# CYP19-4 (Peptidyl-prolyl cis-trans isomerase CYP19-4), Arabidopsis thaliana

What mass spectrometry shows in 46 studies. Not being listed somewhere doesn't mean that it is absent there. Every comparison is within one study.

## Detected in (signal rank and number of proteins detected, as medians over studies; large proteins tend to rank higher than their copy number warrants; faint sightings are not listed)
  shoot | rank 1000 of 6000 (3 studies, 540 to 1800)
  leaf epidermis (Arabidopsis thaliana with Fusarium graminearum) | rank 920 of 3600 (1 study)
  seed | rank 1000 of 4400 (2 studies, 690 to 1400)
  cell suspension culture | rank 1200 of 4800 (1 study)
  rosette | rank 1200 of 3800 (3 studies, 940 to 1400)
  cultured cells | rank 1300 of 4700 (2 studies, 960 to 1700)
  leaf epidermis | rank 1200 of 3700 (1 study)
  root | rank 1500 of 5700 (6 studies, 350 to 2900)
  whole plant | rank 1400 of 4600 (5 studies, 1200 to 2700)
  mature pollen | rank 1400 of 3700 (1 study)
  seedling | rank 1700 of 4000 (15 studies, middle half 930 to 1900)
  leaf | rank 1600 of 2900 (8 studies, middle half 1200 to 1700)
  seedling (Arabidopsis thaliana with Actinacidiphila bryophytorum) | rank 1400 of 2400 (1 study)
  seedling (Arabidopsis thaliana with Actinacidiphila cocklensis) | rank 1500 of 2400 (1 study)
  dry seed | rank 1700 of 2800 (1 study)

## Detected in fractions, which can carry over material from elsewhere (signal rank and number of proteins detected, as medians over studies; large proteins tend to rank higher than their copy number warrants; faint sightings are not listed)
  cell suspension culture, soluble fraction | rank 850 of 6000 (1 study)
  hypocotyl, cytosol | rank 640 of 2900 (1 study)

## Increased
  apoplastic cell wall-associated proteins extracted with CaCl2 from rosettes of Arabidopsis thaliana accession Col-0 | cold acclimation vs non-acclimated | 2.1× (n=4)

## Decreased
  whole seedlings of Arabidopsis thaliana Col-0 grown 3 days in the dark | 24 h white light vs 0 h (etiolated) | 1.6× (n=3)
  whole seedlings of Arabidopsis thaliana Col-0 grown 3 days in the dark | 48 h white light vs 0 h (etiolated) | 2.1× (n=3)
  whole seedlings of Arabidopsis thaliana Col-0 grown 3 days in the dark | 72 h white light vs 0 h (etiolated) | 2.8× (n=3)
  whole seedlings of Arabidopsis thaliana Col-0 grown 3 days in the dark | 96 h white light vs 0 h (etiolated) | 3.2× (n=3)